## Uncharacterized protein (At3g46630), Arabidopsis thaliana

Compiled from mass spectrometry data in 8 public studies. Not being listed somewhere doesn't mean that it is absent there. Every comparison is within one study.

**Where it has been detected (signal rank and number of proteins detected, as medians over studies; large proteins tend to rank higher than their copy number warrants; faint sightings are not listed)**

seedling | rank 3200 of 5800 (5 studies, 930 to 3500)

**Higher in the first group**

whole seedlings of Arabidopsis thaliana Col-0 grown 3 days in the dark | 24 h white light vs 0 h (etiolated) | 2.1× (n=3)
whole seedlings of Arabidopsis thaliana Col-0 grown 3 days in the dark | 72 h white light vs 0 h (etiolated) | 4.3× (n=3)
whole seedlings of Arabidopsis thaliana Col-0 grown 3 days in the dark | 96 h white light vs 0 h (etiolated) | 4.1× (n=3)

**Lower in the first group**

seedlings of Arabidopsis thaliana Col-0 | 150 mM NaCl for 2 days vs untreated, in Col-0 | 5.4× (n=3)
Arabidopsis thaliana Col-0 plants | nitrogen starvation vs control with nitrogen | 5.4× (n=4)
Arabidopsis thaliana plants | nitrogen starvation vs control with nitrogen, in atg8 nine-gene mutant | 3.8× (n=4)

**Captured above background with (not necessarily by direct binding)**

streptavidin pull-downs from 7-day-old Arabidopsis thaliana seedlings expressing TurboID-Venus-ROP6 vs streptavidin pull-downs from 7-day-old Arabidopsis thaliana seedlings expressing TurboID-YFP | TurboID-ROP6 pull-down vs TurboID-YFP alone, both mock-treated | quantified only in ROP6 mock (n=3)